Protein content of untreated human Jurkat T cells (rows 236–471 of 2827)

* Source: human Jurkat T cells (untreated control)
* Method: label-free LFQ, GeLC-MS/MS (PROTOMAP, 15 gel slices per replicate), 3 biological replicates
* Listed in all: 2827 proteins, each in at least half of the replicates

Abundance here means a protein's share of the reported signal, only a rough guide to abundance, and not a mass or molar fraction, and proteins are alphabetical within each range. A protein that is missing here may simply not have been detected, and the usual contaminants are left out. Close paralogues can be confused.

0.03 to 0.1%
Gene	Accession	Name
ACAT2	Q9BWD1	Acetyl-CoA acetyltransferase, cytosolic
ACOT13	Q9NPJ3	Acyl-coenzyme A thioesterase 13
ACYP1	P07311	Acylphosphatase-1
ALDOC	P09972	Fructose-bisphosphate aldolase C
ALYREF	Q86V81	THO complex subunit 4
ANP32E	Q9BTT0	Acidic leucine-rich nuclear phosphoprotein 32 family member E
APEX1	P27695	DNA repair nuclease/redox regulator APEX1
ARF4	P18085	ADP-ribosylation factor 4
ARPC3	O15145	Actin-related protein 2/3 complex subunit 3
ARPC4	P59998	Actin-related protein 2/3 complex subunit 4
ASF1A	Q9Y294	Histone chaperone ASF1A
ATP5F1A	P25705	ATP synthase F(1) complex subunit alpha, mitochondrial
ATP5F1EP2/ATP5F1E	Q5VTU8	ATP synthase subunit epsilon-like protein, mitochondrial
ATP5MF	P56134	ATP synthase F(0) complex subunit f, mitochondrial
ATP5PB	P24539	ATP synthase peripheral stalk subunit b, mitochondrial
ATP6V1F	Q16864	V-type proton ATPase subunit F
ATP6V1G1	O75348	V-type proton ATPase subunit G 1
BANF1	O75531	Barrier-to-autointegration factor
BTF3	P20290	Transcription factor BTF3
C12orf57	Q99622	Protein C10
C1QBP	Q07021	Complement component 1 Q subcomponent-binding protein, mitochondrial
CALR	P27797	Calreticulin
CAPZA1	P52907	F-actin-capping protein subunit alpha-1
CAPZB	P47756	F-actin-capping protein subunit beta
CARHSP1	Q9Y2V2	Calcium-regulated heat-stable protein 1
CBFB	Q13951	Core-binding factor subunit beta
CCT2	P78371	T-complex protein 1 subunit beta
CCT3	P49368	T-complex protein 1 subunit gamma
CCT4	P50991	T-complex protein 1 subunit delta
CCT5	P48643	T-complex protein 1 subunit epsilon
CCT6A	P40227	T-complex protein 1 subunit zeta
CCT8	P50990	T-complex protein 1 subunit theta
CD3D	P04234	T-cell surface glycoprotein CD3 delta chain
CD3E	P07766	T-cell surface glycoprotein CD3 epsilon chain
CD99	P14209	CD99 antigen
CDK1	P06493	Cyclin-dependent kinase 1
CDK6	Q00534	Cyclin-dependent kinase 6
CHCHD2/CHCHD2P9	Q9Y6H1	Coiled-coil-helix-coiled-coil-helix domain-containing protein 2
CIRBP	Q14011	Cold-inducible RNA-binding protein
CISD1	Q9NZ45	CDGSH iron-sulfur domain-containing protein 1
CISD2	Q8N5K1	CDGSH iron-sulfur domain-containing protein 2
CKS1B	P61024	Cyclin-dependent kinases regulatory subunit 1
CLIC1	O00299	Chloride intracellular channel protein 1
CMPK1	P30085	UMP-CMP kinase
CNN2	Q99439	Calponin-2
CNPY2	Q9Y2B0	Protein canopy homolog 2
CORO1A	P31146	Coronin-1A
COX5B	P10606	Cytochrome c oxidase subunit 5B, mitochondrial
COX6B1	P14854	Cytochrome c oxidase subunit 6B1
COX6C	P09669	Cytochrome c oxidase subunit 6C
CRIP1	P50238	Cysteine-rich protein 1
CSNK2B	P67870	Casein kinase II subunit beta
CUTA	O60888	Protein CutA
CZIB	Q9NWV4	CXXC motif containing zinc binding protein
DDX5	P17844	Probable ATP-dependent RNA helicase DDX5
DHFR	P00374	Dihydrofolate reductase
DNAJC9	Q8WXX5	DnaJ homolog subfamily C member 9
DPM3	Q9P2X0	Dolichol-phosphate mannosyltransferase subunit 3
DSTN	P60981	Destrin
ECH1	Q13011	Delta(3,5)-Delta(2,4)-dienoyl-CoA isomerase, mitochondrial
EDF1	O60869	Endothelial differentiation-related factor 1
EEF1E1	O43324	Eukaryotic translation elongation factor 1 epsilon-1
EEF1G	P26641	Elongation factor 1-gamma
EEF2	P13639	Elongation factor 2
EIF1AX	P47813	Eukaryotic translation initiation factor 1A, X-chromosomal
EIF3K	Q9UBQ5	Eukaryotic translation initiation factor 3 subunit K
EIF4A1	P60842	Eukaryotic initiation factor 4A-I
EIF4H	Q15056	Eukaryotic translation initiation factor 4H
ELAVL1	Q15717	ELAV-like protein 1
ELOB	Q15370	Elongin-B
ERP29	P30040	Endoplasmic reticulum resident protein 29
ESD	P10768	S-formylglutathione hydrolase
FAM136A	Q96C01	Protein FAM136A
FAM162A	Q96A26	Protein FAM162A
FDPS	P14324	Farnesyl pyrophosphate synthase
FKBP2	P26885	Peptidyl-prolyl cis-trans isomerase FKBP2
FUS	P35637	RNA-binding protein FUS
GABARAPL2	P60520	Gamma-aminobutyric acid receptor-associated protein-like 2
GLO1	Q04760	Lactoylglutathione lyase
GLRX	P35754	Glutaredoxin-1
GLRX5	Q86SX6	Glutaredoxin-related protein 5, mitochondrial
GMFB	P60983	Glia maturation factor beta
GNB1	P62873	Guanine nucleotide-binding protein G(I)/G(S)/G(T) subunit beta-1
GNG2	P59768	Guanine nucleotide-binding protein G(I)/G(S)/G(O) subunit gamma-2
GNG5	P63218	Guanine nucleotide-binding protein G(I)/G(S)/G(O) subunit gamma-5
GPI	P06744	Glucose-6-phosphate isomerase
GRB2	P62993	Growth factor receptor-bound protein 2
GRPEL1	Q9HAV7	GrpE protein homolog 1, mitochondrial
H2AZ2/H2AZ1	Q71UI9	Histone H2A.V
HADH	Q16836	Hydroxyacyl-coenzyme A dehydrogenase, mitochondrial
HNRNPA0	Q13151	Heterogeneous nuclear ribonucleoprotein A0
HNRNPA3	P51991	Heterogeneous nuclear ribonucleoprotein A3
HNRNPC	P07910	Heterogeneous nuclear ribonucleoproteins C1/C2
HNRNPH1	P31943	Heterogeneous nuclear ribonucleoprotein H
HNRNPM	P52272	Heterogeneous nuclear ribonucleoprotein M
HNRNPU	Q00839	Heterogeneous nuclear ribonucleoprotein U
HPRT1	P00492	Hypoxanthine-guanine phosphoribosyltransferase
HSD17B10	Q99714	3-hydroxyacyl-CoA dehydrogenase type-2
HSP90AB2P	Q58FF8	Putative heat shock protein HSP 90-beta 2
HSPA5	P11021	Endoplasmic reticulum chaperone BiP
HYPK	Q9NX55	Huntingtin-interacting protein K
IDH2	P48735	Isocitrate dehydrogenase [NADP], mitochondrial
ISG15	P05161	Ubiquitin-like protein ISG15
ITPA	Q9BY32	Inosine triphosphate pyrophosphatase
JPT1	Q9UK76	Jupiter microtubule associated homolog 1
LMNB1	P20700	Lamin-B1
LRRC59	Q96AG4	Leucine-rich repeat-containing protein 59
LSM2	Q9Y333	U6 snRNA-associated Sm-like protein LSm2
LSM4	Q9Y4Z0	U6 snRNA-associated Sm-like protein LSm4
LSM8	O95777	U6 snRNA-associated Sm-like protein LSm8
MANF	P55145	Mesencephalic astrocyte-derived neurotrophic factor
MAPRE1	Q15691	Microtubule-associated protein RP/EB family member 1
MCTS1	Q9ULC4	Malignant T-cell-amplified sequence 1
MDH1	P40925	Malate dehydrogenase, cytoplasmic
MOB1B/MOB1A	Q7L9L4	MOB kinase activator 1B
MSN	P26038	Moesin
MT-ATP8	P03928	ATP synthase F(0) complex subunit 8
MT-CO2	P00403	Cytochrome c oxidase subunit 2
NAA50	Q9GZZ1	N-alpha-acetyltransferase 50
NAP1L1	P55209	Nucleosome assembly protein 1-like 1
NCL	P19338	Nucleolin
NDUFA13	Q9P0J0	NADH dehydrogenase [ubiquinone] 1 alpha subcomplex subunit 13
NDUFA5	Q16718	NADH dehydrogenase [ubiquinone] 1 alpha subcomplex subunit 5
NDUFA8	P51970	NADH dehydrogenase [ubiquinone] 1 alpha subcomplex subunit 8
NDUFAB1	O14561	Acyl carrier protein, mitochondrial
NDUFB1	O75438	NADH dehydrogenase [ubiquinone] 1 beta subcomplex subunit 1
NDUFB11	Q9NX14	NADH dehydrogenase [ubiquinone] 1 beta subcomplex subunit 11, mitochondrial
NEDD8	Q15843	Ubiquitin-like protein NEDD8
NPC2	P61916	NPC intracellular cholesterol transporter 2
NUDCD2	Q8WVJ2	NudC domain-containing protein 2
NUDT1	P36639	Oxidized purine nucleoside triphosphate hydrolase
NUDT21	O43809	Cleavage and polyadenylation specificity factor subunit 5
PA2G4	Q9UQ80	Proliferation-associated protein 2G4
PAFAH1B3	Q15102	Platelet-activating factor acetylhydrolase IB subunit alpha1
PAICS	P22234	Bifunctional phosphoribosylaminoimidazole carboxylase/phosphoribosylaminoimidazole succinocarboxamide synthetase
PCNA	P12004	Proliferating cell nuclear antigen
PCNP	Q8WW12	PEST proteolytic signal-containing nuclear protein
PDCD5	O14737	Programmed cell death protein 5
PFDN1	O60925	Prefoldin subunit 1
PFDN4	Q9NQP4	Prefoldin subunit 4
PFDN5	Q99471	Prefoldin subunit 5
PFDN6	O15212	Prefoldin subunit 6
PFN2	P35080	Profilin-2
PGD	P52209	6-phosphogluconate dehydrogenase, decarboxylating
PHB1	P35232	Prohibitin 1
PHB2	Q99623	Prohibitin-2
PHF5A	Q7RTV0	PHD finger-like domain-containing protein 5A
PIN1	Q13526	Peptidyl-prolyl cis-trans isomerase NIMA-interacting 1
PIN4	Q9Y237	Peptidyl-prolyl cis-trans isomerase NIMA-interacting 4
PMM2	O15305	Phosphomannomutase 2
PNP	P00491	Purine nucleoside phosphorylase
POLE3	Q9NRF9	DNA polymerase epsilon subunit 3
POLR2H	P52434	DNA-directed RNA polymerases I, II, and III subunit RPABC3
PPIL1	Q9Y3C6	Peptidyl-prolyl cis-trans isomerase-like 1
PPIL3	Q9H2H8	Peptidyl-prolyl cis-trans isomerase-like 3
PRDX4	Q13162	Peroxiredoxin-4
PRDX6	P30041	Peroxiredoxin-6
PSMA1	P25786	Proteasome subunit alpha type-1
PSMA4	P25789	Proteasome subunit alpha type-4
PSMA6	P60900	Proteasome subunit alpha type-6
PSMA7	O14818	Proteasome subunit alpha type-7
PSMB2	P49721	Proteasome subunit beta type-2
PSMB4	P28070	Proteasome subunit beta type-4
PSMB5	P28074	Proteasome subunit beta type-5
PSMB8	P28062	Proteasome subunit beta type-8
PSME1	Q06323	Proteasome activator complex subunit 1
PSME2	Q9UL46	Proteasome activator complex subunit 2
PTBP1	P26599	Polypyrimidine tract-binding protein 1
RAB18	Q9NP72	Ras-related protein Rab-18
RAB5C	P51148	Ras-related protein Rab-5C
RAC1	P63000	Ras-related C3 botulinum toxin substrate 1
RAP1B/RAP1BL	P61224	Ras-related protein Rap-1b
RBBP4	Q09028	Histone-binding protein RBBP4
RIDA	P52758	2-iminobutanoate/2-iminopropanoate deaminase
RNASEH2C	Q8TDP1	Ribonuclease H2 subunit C
RPA3	P35244	Replication protein A 14 kDa subunit
RPL10A	P62906	Large ribosomal subunit protein uL1
RPL13A	P40429	Large ribosomal subunit protein uL13
RPL15	P61313	Large ribosomal subunit protein eL15
RPL21	P46778	Large ribosomal subunit protein eL21
RPL26	P61254	Large ribosomal subunit protein uL24
RPL32	P62910	Large ribosomal subunit protein eL32
RPL37A	P61513	Large ribosomal subunit protein eL43
RPL4	P36578	Large ribosomal subunit protein uL4
RPL7A	P62424	Large ribosomal subunit protein eL8
RPL8	P62917	Large ribosomal subunit protein uL2
RPS15	P62841	Small ribosomal subunit protein uS19
RPS3	P23396	Small ribosomal subunit protein uS3
RPS6	P62753	Small ribosomal subunit protein eS6
RPS8	P62241	Small ribosomal subunit protein eS8
SAR1A	Q9NR31	Small COPII coat GTPase SAR1A
SERBP1	Q8NC51	SERPINE1 mRNA-binding protein 1
SERF2	P84101	Small EDRK-rich factor 2
SFPQ	P23246	Splicing factor, proline- and glutamine-rich
SH2D1A	O60880	SH2 domain-containing protein 1A
SKP1	P63208	S-phase kinase-associated protein 1
SLIRP	Q9GZT3	SRA stem-loop-interacting RNA-binding protein, mitochondrial
SNRPA	P09012	U1 small nuclear ribonucleoprotein A
SNRPA1	P09661	U2 small nuclear ribonucleoprotein A'
SNRPB/SNRPN	P14678	Small nuclear ribonucleoprotein-associated proteins B and B'
SNRPB2	P08579	U2 small nuclear ribonucleoprotein B''
SNRPC	P09234	U1 small nuclear ribonucleoprotein C
SNRPD1	P62314	Small nuclear ribonucleoprotein Sm D1
SRI	P30626	Sorcin
SRP54	P61011	Signal recognition particle subunit SRP54
SRSF1	Q07955	Serine/arginine-rich splicing factor 1
SRSF7	Q16629	Serine/arginine-rich splicing factor 7
SSR4	P51571	Translocon-associated protein subunit delta
ST13/ST13P4/ST13P5	P50502	Hsc70-interacting protein
TALDO1	P37837	Transaldolase
TIMM13	Q9Y5L4	Mitochondrial import inner membrane translocase subunit Tim13
TMED10	P49755	Transmembrane emp24 domain-containing protein 10
TMED9	Q9BVK6	Transmembrane emp24 domain-containing protein 9
TMPO	P42166	Lamina-associated polypeptide 2, isoform alpha
TNFAIP8	O95379	Tumor necrosis factor alpha-induced protein 8
TPD52	P55327	Tumor protein D52
TPM3	P06753	Tropomyosin alpha-3 chain
TPM4	P67936	Tropomyosin alpha-4 chain
TRAPPC3	O43617	Trafficking protein particle complex subunit 3
TRIR	Q9BQ61	Telomerase RNA component interacting RNase
TRMT112	Q9UI30	Multifunctional methyltransferase subunit TRM112-like protein
TSN	Q15631	Translin
TUBA1C	Q9BQE3	Tubulin alpha-1C chain
TXNL1	O43396	Thioredoxin-like protein 1
TYMS	P04818	Thymidylate synthase
U2AF1	Q01081	Splicing factor U2AF 35 kDa subunit
UBE2V1	Q13404	Ubiquitin-conjugating enzyme E2 variant 1
UBL5	Q9BZL1	Ubiquitin-like protein 5
UFM1	P61960	Ubiquitin-fold modifier 1
VAPA	Q9P0L0	Vesicle-associated membrane protein-associated protein A
VBP1	P61758	Prefoldin subunit 3
VDAC2	P45880	Non-selective voltage-gated ion channel VDAC2
VIM	P08670	Vimentin
VPS29	Q9UBQ0	Vacuolar protein sorting-associated protein 29
YBX1	P67809	Y-box-binding protein 1
YWHAH	Q04917	14-3-3 protein eta